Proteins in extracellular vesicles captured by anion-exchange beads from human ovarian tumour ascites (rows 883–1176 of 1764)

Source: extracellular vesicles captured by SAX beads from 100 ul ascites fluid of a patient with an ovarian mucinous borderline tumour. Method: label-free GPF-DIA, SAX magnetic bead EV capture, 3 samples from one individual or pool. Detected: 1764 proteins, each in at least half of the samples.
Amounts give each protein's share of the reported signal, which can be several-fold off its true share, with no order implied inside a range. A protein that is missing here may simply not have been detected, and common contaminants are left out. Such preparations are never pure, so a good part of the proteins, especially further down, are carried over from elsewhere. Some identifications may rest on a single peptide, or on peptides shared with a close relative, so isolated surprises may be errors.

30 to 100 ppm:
ABI gene family member 3 (ABI3): annotated in: cytoplasm; BRISC complex subunit Abraxas 2 (ABRAXAS2): annotated in: cytoplasm and nucleus; Disintegrin and metalloproteinase domain-containing protein 10 (ADAM10): annotated in: cell membrane and Golgi; A disintegrin and metalloproteinase with thrombospondin motifs 7 (ADAMTS7): annotated in: secreted and extracellular space; Retinaldehyde dehydrogenase 3 (ALDH1A3): annotated in: cytoplasm; Polyunsaturated fatty acid lipoxygenase ALOX15 (ALOX15): annotated in: cytoplasm and cytosol; Annexin A7 (ANXA7); Rho GTPase-activating protein 45 (ARHGAP45): annotated in: cytoplasm and cell projection; Rho guanine nucleotide exchange factor 2 (ARHGEF2): annotated in: cytoplasm and cytoskeleton; Actin-related protein 2/3 complex subunit 4 (ARPC4): annotated in: cytoplasm and cytoskeleton; N-acetyl-beta-glucosaminyl-glycoprotein 4-beta-N-acetylgalactosaminyltransferase 1 (B4GALNT4): annotated in: Golgi; Coiled-coil domain-containing protein 6 (CCDC6): annotated in: cytoplasm and cytoskeleton; Coiled-coil domain-containing protein 80 (CCDC80): annotated in: secreted and extracellular space; OX-2 membrane glycoprotein (CD200): annotated in: cell membrane; Leukocyte surface antigen CD47 (CD47): annotated in: cell membrane; CD59 glycoprotein (CD59): annotated in: cell membrane and secreted; Hsp90 co-chaperone Cdc37 (CDC37): annotated in: cytoplasm; Cell migration-inducing and hyaluronan-binding protein (CEMIP): annotated in: nucleus and cytoplasm; Secretogranin-1 (CHGB): annotated in: secreted; Charged multivesicular body protein 4b (CHMP4B): annotated in: cytoplasm and cytosol; Collagen alpha-2(IV) chain (COL4A2): annotated in: secreted and extracellular space; Coactosin-like protein (COTL1): annotated in: cytoplasm and cytoskeleton; Carboxypeptidase Q (CPQ): annotated in: endoplasmic reticulum and Golgi; Cysteine-rich protein 2 (CRIP2); Cathepsin D (CTSD): annotated in: lysosome and melanosome; Dolichyl-diphosphooligosaccharide--protein glycosyltransferase 48 kDa subunit (DDOST): annotated in: endoplasmic reticulum; ATP-dependent RNA helicase DDX3X (DDX3X): annotated in: cell membrane and nucleus.
Dermokine (DMKN): annotated in: secreted; Dynamin-2 (DNM2): annotated in: cytoplasm and cytoskeleton; Dipeptidyl peptidase 4 (DPP4): annotated in: secreted and cell membrane; Dihydropyrimidinase-related protein 2 (DPYSL2): annotated in: cytoplasm and cytosol; Desmoplakin (DSP): annotated in: cell junction and desmosome; EH domain-containing protein 4 (EHD4): annotated in: early endosome membrane and recycling endosome membrane; Eukaryotic translation initiation factor 3 subunit I (EIF3I): annotated in: cytoplasm; Echinoderm microtubule-associated protein-like 2 (EML2): annotated in: cytoplasm and cytoskeleton; F-BAR domain only protein 2 (FCHO2): annotated in: membrane and clathrin-coated pit; Ficolin-1 (FCN1): annotated in: secreted and cell membrane; Ficolin-2 (FCN2): annotated in: secreted; Ficolin-3 (FCN3): annotated in: secreted; Ferritin heavy chain (FTH1): annotated in: cytoplasm and lysosome; Polypeptide N-acetylgalactosaminyltransferase 5 (GALNT5): annotated in: Golgi; Grancalcin (GCA): annotated in: cytoplasm and cytoplasmic granule membrane; Glucose-6-phosphate isomerase (GPI): annotated in: cytoplasm and secreted; COP9 signalosome complex subunit 1 (GPS1): annotated in: cytoplasm and nucleus; Beta-hexosaminidase subunit beta (HEXB): annotated in: lysosome and cytoplasmic vesicle; Immunoglobulin heavy constant alpha 2 (IGHA2): annotated in: secreted and cell membrane; Immunoglobulin heavy variable 2-5 (IGHV2-5): annotated in: secreted and cell membrane; Immunoglobulin heavy variable 4-28 (IGHV4-28): annotated in: secreted and cell membrane; Immunoglobulin kappa variable 1D-8 (IGKV1D-8): annotated in: secreted and cell membrane; Immunoglobulin lambda variable 3-1 (IGLV3-1): annotated in: secreted and cell membrane; Immunoglobulin lambda variable 6-57 (IGLV6-57): annotated in: secreted and cell membrane; Protein lin-7 homolog C (LIN7C): annotated in: cell membrane and basolateral cell membrane; Prelamin-A/C (LMNA): annotated in: nucleus and nucleoplasm; U6 snRNA-associated Sm-like protein LSm3 (LSM3): annotated in: nucleus.
Mitogen-activated protein kinase 14 (MAPK14): annotated in: cytoplasm and nucleus; Mannose-binding protein C (MBL2): annotated in: secreted; Lactadherin (MFGE8): annotated in: membrane and secreted; Malectin (MLEC): annotated in: endoplasmic reticulum; Myoferlin (MYOF): annotated in: cell membrane and nucleus; Nck-associated protein 1-like (NCKAP1L): annotated in: cell membrane and cytoplasm; Protein Niban 1 (NIBAN1): annotated in: cytoplasm and membrane; Neurogenic locus notch homolog protein 3 (NOTCH3): annotated in: cell membrane and nucleus; Atrial natriuretic peptide receptor 1 (NPR1): annotated in: membrane; Prenylcysteine oxidase 1 (PCYOX1): annotated in: lysosome; Peptidase inhibitor 16 (PI16): annotated in: secreted; Plexin domain-containing protein 1 (PLXDC1): annotated in: secreted and cell membrane; DNA-directed RNA polymerase II subunit RPB2 (POLR2B): annotated in: nucleus; Protein phosphatase 1 regulatory subunit 12A (PPP1R12A): annotated in: cytoplasm and cytoskeleton; Protein phosphatase 1 regulatory subunit 7 (PPP1R7): annotated in: nucleus; Protein arginine N-methyltransferase 5 (PRMT5): annotated in: cytoplasm and nucleus; Prosaposin (PSAP): annotated in: lysosome and secreted; Ras-related protein Rab-1B (RAB1B): annotated in: cytoplasm and membrane; Transforming protein RhoA (RHOA): annotated in: cell membrane and cytoplasm; Large ribosomal subunit protein uL3 (RPL3): annotated in: nucleus and nucleolus; Scaffold attachment factor B1 (SAFB): annotated in: nucleus; Protein SET (SET): annotated in: cytoplasm and cytosol; SH3 domain-binding glutamic acid-rich-like protein 3 (SH3BGRL3): annotated in: cytoplasm and cytosol; Band 3 anion transport protein (SLC4A1): annotated in: cell membrane and basolateral cell membrane; Metalloreductase STEAP4 (STEAP4): annotated in: cell membrane and Golgi; Extracellular sulfatase Sulf-2 (SULF2): annotated in: endoplasmic reticulum and Golgi; Transferrin receptor protein 1 (TFRC): annotated in: cell membrane and melanosome.
Thioredoxin-like protein 1 (TXNL1): annotated in: cytoplasm and nucleus; UTP--glucose-1-phosphate uridylyltransferase (UGP2): annotated in: cytoplasm; WASH complex subunit 4 (WASHC4): annotated in: early endosome.

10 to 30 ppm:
Phospholipid-transporting ATPase ABCA1 (ABCA1): annotated in: cell membrane and endosome; ABC-type organic anion transporter ABCA8 (ABCA8): annotated in: cell membrane and basolateral cell membrane; ATP-binding cassette sub-family F member 1 (ABCF1): annotated in: cytoplasm and nucleus; Putative protein-lysine deacylase ABHD14B (ABHD14B): annotated in: cytoplasm and nucleus; Actin-related protein 2 (ACTR2): annotated in: cytoplasm and cytoskeleton; A disintegrin and metalloproteinase with thrombospondin motifs 12 (ADAMTS12): annotated in: secreted and extracellular space; Gamma-adducin (ADD3): annotated in: cytoplasm and cytoskeleton; Adhesion G-protein coupled receptor G6 (ADGRG6): annotated in: cell membrane; Alcohol dehydrogenase class-3 (ADH5): annotated in: cytoplasm; Adenosylhomocysteinase (AHCY): annotated in: cytoplasm and melanosome; A-kinase anchor protein 12 (AKAP12): annotated in: cytoplasm and cell cortex; Aldehyde dehydrogenase family 3 member B1 (ALDH3B1): annotated in: cell membrane; Aminopeptidase N (ANPEP): annotated in: cell membrane; Anthrax toxin receptor 1 (ANTXR1): annotated in: cell membrane and cell projection; AP-2 complex subunit sigma (AP2S1): annotated in: cell membrane and membrane; AP-3 complex subunit delta-1 (AP3D1): annotated in: cytoplasm and Golgi; AP-3 complex subunit mu-1 (AP3M1): annotated in: Golgi and cytoplasmic vesicle membrane; Amyloid beta precursor like protein 2 (APLP2): annotated in: cell membrane and nucleus; Rho GTPase-activating protein 1 (ARHGAP1): annotated in: cytoplasm; Rho GDP-dissociation inhibitor 1 (ARHGDIA): annotated in: cytoplasm; Rho GDP-dissociation inhibitor 2 (ARHGDIB): annotated in: cytoplasm and cytosol; Rho guanine nucleotide exchange factor 1 (ARHGEF1): annotated in: cytoplasm and membrane; Rho guanine nucleotide exchange factor 7 (ARHGEF7): annotated in: cell junction and focal adhesion; ADP-ribosylation factor-like protein 3 (ARL3): annotated in: Golgi and cytoplasm; Actin-related protein 2/3 complex subunit 2 (ARPC2): annotated in: cytoplasm and cytoskeleton; Ubiquitin-like modifier-activating enzyme ATG7 (ATG7): annotated in: cytoplasm and preautophagosomal structure; Plasma membrane calcium-transporting ATPase 4 (ATP2B4): annotated in: cell membrane and cell projection; Renin receptor (ATP6AP2): annotated in: endoplasmic reticulum and lysosome.
UDP-GlcNAc:betaGal beta-1,3-N-acetylglucosaminyltransferase 7 (B3GNT7): annotated in: Golgi; Brain acid soluble protein 1 (BASP1): annotated in: cell membrane and cell projection; Branched-chain-amino-acid aminotransferase, cytosolic (BCAT1): annotated in: cytoplasm; Carbonic anhydrase 1 (CA1): annotated in: cytoplasm; Voltage-dependent calcium channel subunit alpha-2/delta-1 (CACNA2D1): annotated in: membrane and cell membrane; Caldesmon (CALD1): annotated in: cytoplasm and cytoskeleton; Macrophage-capping protein (CAPG): annotated in: nucleus and cytoplasm; Caprin-1 (CAPRIN1): annotated in: cytoplasm and cytoplasmic ribonucleoprotein granule; Catalase (CAT): annotated in: peroxisome; Caveolae-associated protein 2 (CAVIN2): annotated in: cytoplasm and cytosol; Carbonyl reductase [NADPH] 1 (CBR1): annotated in: cytoplasm; Cyclin-dependent kinase 11B (CDK11B/CDK11A): annotated in: cytoplasm and nucleus; Probable cytosolic iron-sulfur protein assembly protein CIAO1 (CIAO1): annotated in: cytoplasm; Cartilage intermediate layer protein 1 (CILP): annotated in: secreted and extracellular space; Methylosome subunit pICln (CLNS1A): annotated in: cytoplasm and cytosol; Beta-Ala-His dipeptidase (CNDP1): annotated in: secreted; Calponin-3 (CNN3); Collagen alpha-1(VII) chain (COL7A1): annotated in: secreted and extracellular space; Coatomer subunit gamma-2 (COPG2): annotated in: cytoplasm and cytosol; COP9 signalosome complex subunit 3 (COPS3): annotated in: cytoplasm and nucleus; COP9 signalosome complex subunit 5 (COPS5): annotated in: cytoplasm and cytosol; COP9 signalosome complex subunit 6 (COPS6): annotated in: nucleus and cytoplasm; COP9 signalosome complex subunit 7a (COPS7A): annotated in: cytoplasm and nucleus; Coatomer subunit zeta-1 (COPZ1): annotated in: cytoplasm and Golgi; Coronin-7 (CORO7): annotated in: Golgi and cytoplasmic vesicle; Cleavage and polyadenylation specificity factor subunit 6 (CPSF6): annotated in: nucleus and nucleoplasm; Probable carboxypeptidase X1 (CPXM1): annotated in: secreted; Cartilage-associated protein (CRTAP): annotated in: secreted and extracellular space.
Catenin beta-1 (CTNNB1): annotated in: cytoplasm and nucleus; Aspartate--tRNA ligase, cytoplasmic (DARS1): annotated in: cytoplasm and cytosol; Probable ATP-dependent RNA helicase DDX5 (DDX5): annotated in: nucleus and nucleolus; Protein DEK (DEK): annotated in: nucleus; DnaJ homolog subfamily A member 1 (DNAJA1): annotated in: membrane and cytoplasm; Developmentally-regulated GTP-binding protein 1 (DRG1): annotated in: nucleus and cytoplasm; Dysbindin (DTNBP1): annotated in: cytoplasm and cytoplasmic vesicle membrane; Dynein light chain 2, cytoplasmic (DYNLL2): annotated in: cytoplasm and cytoskeleton; 116 kDa U5 small nuclear ribonucleoprotein component (EFTUD2): annotated in: nucleus; EH domain-binding protein 1-like protein 1 (EHBP1L1): annotated in: endosome; Translation initiation factor eIF2B subunit delta (EIF2B4): annotated in: cytoplasm and cytosol; Eukaryotic translation initiation factor 3 subunit H (EIF3H): annotated in: cytoplasm; Echinoderm microtubule-associated protein-like 4 (EML4): annotated in: cytoplasm and cytoskeleton; Coagulation factor XI (F11): annotated in: secreted; Coagulation factor XIII B chain (F13B): annotated in: secreted; Coagulation factor VII (F7): annotated in: secreted; Prolyl endopeptidase FAP (FAP): annotated in: cell surface and cell membrane; Fibrillin-1 (FBN1): annotated in: secreted and extracellular space; Fermitin family homolog 3 (FERMT3): annotated in: cell projection and podosome; Peptidyl-prolyl cis-trans isomerase FKBP4 (FKBP4): annotated in: cytoplasm and cytosol; Peptidyl-prolyl cis-trans isomerase FKBP8 (FKBP8): annotated in: mitochondrion; Leucine-rich repeat transmembrane protein FLRT2 (FLRT2): annotated in: cell membrane and endoplasmic reticulum; Ras GTPase-activating protein-binding protein 2 (G3BP2): annotated in: cytoplasm and stress granule; Lysosomal alpha-glucosidase (GAA): annotated in: lysosome; Stalled ribosome sensor GCN1 (GCN1): annotated in: cytoplasm; Glypican-4 (GPC4): annotated in: cell membrane and secreted; Eukaryotic peptide chain release factor GTP-binding subunit ERF3A (GSPT1); Glutathione reductase, mitochondrial (GSR): annotated in: mitochondrion and cytoplasm.
Glycogen [starch] synthase, muscle (GYS1); Hyaluronan and proteoglycan link protein 1 (HAPLN1): annotated in: secreted and extracellular space; E3 ubiquitin-protein ligase HECTD3 (HECTD3): annotated in: cytoplasm and perinuclear region; Hexokinase-3 (HK3); High mobility group protein B3 (HMGB3): annotated in: nucleus and chromosome; Heterogeneous nuclear ribonucleoprotein M (HNRNPM): annotated in: nucleus and nucleolus; Heterogeneous nuclear ribonucleoprotein U-like protein 2 (HNRNPUL2): annotated in: nucleus; Heat shock 70 kDa protein 12A (HSPA12A): annotated in: cytoplasm and nucleus; Heat shock 70 kDa protein 13 (HSPA13): annotated in: microsome and endoplasmic reticulum; Insulin-like growth factor-binding protein 5 (IGFBP5): annotated in: secreted and cytoplasm; Immunoglobulin kappa variable 2-40 (IGKV2-40/IGKV2D-40): annotated in: secreted and cell membrane; Immunoglobulin kappa variable 2D-29 (IGKV2D-29): annotated in: secreted and cell membrane; Immunoglobulin kappa variable 6-21 (IGKV6-21): annotated in: secreted and cell membrane; Inosine-5'-monophosphate dehydrogenase 2 (IMPDH2): annotated in: cytoplasm and nucleus; Interferon regulatory factor 9 (IRF9): annotated in: cytoplasm and nucleus; Integrin alpha-3 (ITGA3): annotated in: cell membrane and cell projection; Junction plakoglobin (JUP): annotated in: cell junction and adherens junction; KH domain-containing, RNA-binding, signal transduction-associated protein 1 (KHDRBS1): annotated in: nucleus and cytoplasm; Laminin subunit gamma-2 (LAMC2): annotated in: secreted and extracellular space; LIM and SH3 domain protein 1 (LASP1): annotated in: cytoplasm and cell cortex; Lymphocyte cytosolic protein 2 (LCP2): annotated in: cytoplasm; Lysyl oxidase homolog 2 (LOXL2): annotated in: secreted and extracellular space; Lipopolysaccharide-responsive and beige-like anchor protein (LRBA): annotated in: cell membrane and endoplasmic reticulum; Lipolysis-stimulated lipoprotein receptor (LSR): annotated in: cell membrane and cell junction; Latexin (LXN): annotated in: cytoplasm; Core histone macro-H2A.1 (MACROH2A1): annotated in: nucleus and chromosome; Beta-mannosidase (MANBA): annotated in: lysosome; MANSC domain-containing protein 1 (MANSC1): annotated in: membrane.
Mitogen-activated protein kinase 1 (MAPK1): annotated in: cytoplasm and cytoskeleton; Mannan-binding lectin serine protease 2 (MASP2): annotated in: secreted; Microfibrillar-associated protein 5 (MFAP5): annotated in: secreted and extracellular space; Alpha-1,6-mannosylglycoprotein 6-beta-N-acetylglucosaminyltransferase A (MGAT5): annotated in: Golgi and secreted; Transport and Golgi organization protein 1 homolog (MIA3): annotated in: endoplasmic reticulum; Macrophage migration inhibitory factor (MIF): annotated in: secreted and cytoplasm; Hepatocyte growth factor-like protein (MST1): annotated in: secreted; Mucin-like protein 1 (MUCL1): annotated in: secreted and membrane; Myosin light chain kinase, smooth muscle (MYLK): annotated in: cytoplasm and cell projection; Unconventional myosin-XVIIIa (MYO18A): annotated in: Golgi and cytoplasm; NAD kinase (NADK); Neutrophil cytosol factor 2 (NCF2): annotated in: cytoplasm; Nck-associated protein 1 (NCKAP1): annotated in: cell membrane and cell projection; Protein NDRG1 (NDRG1): annotated in: cytoplasm and cytosol; Serine/threonine-protein kinase Nek9 (NEK9): annotated in: cytoplasm and nucleus; Ribosome quality control complex subunit NEMF (NEMF): annotated in: cytoplasm and cytosol; Nucleoredoxin (NXN): annotated in: cytoplasm and cytosol; Obg-like ATPase 1 (OLA1): annotated in: cytoplasm and nucleus; Oxysterol-binding protein-related protein 11 (OSBPL11): annotated in: late endosome membrane and Golgi; Phosphofurin acidic cluster sorting protein 1 (PACS1): annotated in: Golgi; Poly(rC)-binding protein 2 (PCBP2): annotated in: nucleus and cytoplasm; Proliferating cell nuclear antigen (PCNA): annotated in: nucleus; Procollagen C-endopeptidase enhancer 1 (PCOLCE): annotated in: secreted; 28 kDa heat- and acid-stable phosphoprotein (PDAP1); Platelet-derived growth factor C (PDGFC): annotated in: cytoplasm and cytosol; Phosphatidylethanolamine-binding protein 1 (PEBP1): annotated in: cytoplasm; ATP-dependent 6-phosphofructokinase, muscle type (PFKM): annotated in: cytoplasm; 6-phosphogluconate dehydrogenase, decarboxylating (PGD): annotated in: cytoplasm.
6-phosphogluconolactonase (PGLS): annotated in: cytoplasm; Phosphoglucomutase-1 (PGM1): annotated in: cytoplasm; Perilipin-4 (PLIN4): annotated in: cell membrane and cytoplasm; Procollagen-lysine,2-oxoglutarate 5-dioxygenase 1 (PLOD1): annotated in: rough endoplasmic reticulum membrane; Plexin-B2 (PLXNB2): annotated in: cell membrane; Serine/threonine-protein phosphatase 2A catalytic subunit beta isoform (PPP2CB): annotated in: cytoplasm and nucleus; Serine/threonine-protein phosphatase 6 catalytic subunit (PPP6C): annotated in: mitochondrion and cytoplasm; Serine protease 23 (PRSS23): annotated in: secreted; Inactive tyrosine-protein kinase 7 (PTK7): annotated in: membrane and cell junction; Receptor-type tyrosine-protein phosphatase C (PTPRC): annotated in: cell membrane and membrane raft; Glycogen phosphorylase, brain form (PYGB); Ras-related protein Rab-14 (RAB14): annotated in: recycling endosome and early endosome membrane; Ras-related protein Rab-23 (RAB23): annotated in: cell membrane and cytoplasm; UV excision repair protein RAD23 homolog B (RAD23B): annotated in: nucleus and cytoplasm; RNA-binding protein 39 (RBM39): annotated in: nucleus; RNA-binding protein 8A (RBM8A): annotated in: nucleus and cytoplasm; Receptor expression-enhancing protein 5 (REEP5): annotated in: endoplasmic reticulum and sarcoplasmic reticulum membrane; Rho-related GTP-binding protein RhoG (RHOG): annotated in: cell membrane; Aminopeptidase B (RNPEP): annotated in: secreted; RNA-binding protein RO60 (RO60): annotated in: cytoplasm; Large ribosomal subunit protein uL13 (RPL13A): annotated in: cytoplasm; Large ribosomal subunit protein eL21 (RPL21): annotated in: cytoplasm and cytosol; Large ribosomal subunit protein eL31 (RPL31): annotated in: cytoplasm; Large ribosomal subunit protein uL29 (RPL35): annotated in: cytoplasm; Large ribosomal subunit protein eL36 (RPL36): annotated in: cytoplasm and cytosol; Small ribosomal subunit protein uS8 (RPS15A): annotated in: cytoplasm and nucleus; Small ribosomal subunit protein eS24 (RPS24): annotated in: cytoplasm and nucleus; Ribosomal protein S6 kinase alpha-3 (RPS6KA3): annotated in: nucleus and cytoplasm.
RuvB-like 2 (RUVBL2): annotated in: nucleus and nucleoplasm; RWD domain-containing protein 1 (RWDD1); Secretogranin-2 (SCG2): annotated in: secreted; Secernin-1 (SCRN1): annotated in: cytoplasm; Syndecan-4 (SDC4): annotated in: membrane and secreted; 45 kDa calcium-binding protein (SDF4): annotated in: Golgi and cytoplasm; P-selectin glycoprotein ligand 1 (SELPLG): annotated in: membrane; Semaphorin-3B (SEMA3B): annotated in: secreted and endoplasmic reticulum; Septin-9 (SEPTIN9): annotated in: cytoplasm and cytoskeleton; Histone-lysine N-methyltransferase SETD7 (SETD7): annotated in: nucleus and chromosome; Splicing factor 3A subunit 3 (SF3A3): annotated in: nucleus; Splicing factor 3B subunit 2 (SF3B2): annotated in: nucleus; Secreted frizzled-related protein 4 (SFRP4): annotated in: secreted; Monocarboxylate transporter 4 (SLC16A3): annotated in: cell membrane and basolateral cell membrane; STE20-like serine/threonine-protein kinase (SLK): annotated in: cytoplasm; Sorting nexin-3 (SNX3): annotated in: early endosome and cytoplasmic vesicle; Sorting nexin-6 (SNX6): annotated in: early endosome and early endosome membrane; Spectrin alpha chain, non-erythrocytic 1 (SPTAN1): annotated in: cytoplasm and cytoskeleton; Sorcin (SRI): annotated in: cytoplasm and sarcoplasmic reticulum membrane; Protein phosphatase Slingshot homolog 3 (SSH3): annotated in: cytoplasm and cytoskeleton; Serine/threonine-protein kinase 24 (STK24): annotated in: cytoplasm and nucleus; Syntaxin-binding protein 3 (STXBP3): annotated in: cytoplasm and cytosol; Activated RNA polymerase II transcriptional coactivator p15 (SUB1): annotated in: nucleus; FACT complex subunit SPT16 (SUPT16H): annotated in: nucleus and chromosome; Protein TFG (TFG): annotated in: endoplasmic reticulum; Transforming growth factor beta receptor type 3 (TGFBR3): annotated in: cell membrane and secreted; Trans-Golgi network integral membrane protein 2 (TGOLN2): annotated in: cell membrane and Golgi; Tight junction protein 2 (TJP2): annotated in: cell junction and adherens junction.
Transketolase (TKT); Tropomyosin alpha-1 chain (TPM1): annotated in: cytoplasm and cytoskeleton; Transformer-2 protein homolog beta (TRA2B): annotated in: nucleus; Tsukushi (TSKU): annotated in: secreted; Tetratricopeptide repeat protein 1 (TTC1); Ubiquitin-conjugating enzyme E2 N (UBE2N): annotated in: nucleus and cytoplasm; Ubiquitin carboxyl-terminal hydrolase isozyme L5 (UCHL5): annotated in: cytoplasm and nucleus; Uroplakin-3b (UPK3B): annotated in: cell membrane; Ubiquitin carboxyl-terminal hydrolase 15 (USP15): annotated in: cytoplasm and nucleus; Vasorin (VASN): annotated in: membrane and secreted; Actin nucleation-promoting factor WAS (WAS): annotated in: cytoplasm and cytoskeleton; Putative WAS protein family homolog 3 (WASH3P/WASH2P): annotated in: early endosome and early endosome membrane; Pancreatic adenocarcinoma up-regulated factor (ZG16B): annotated in: secreted and cytoplasm; Zinc finger Ran-binding domain-containing protein 2 (ZRANB2): annotated in: nucleus.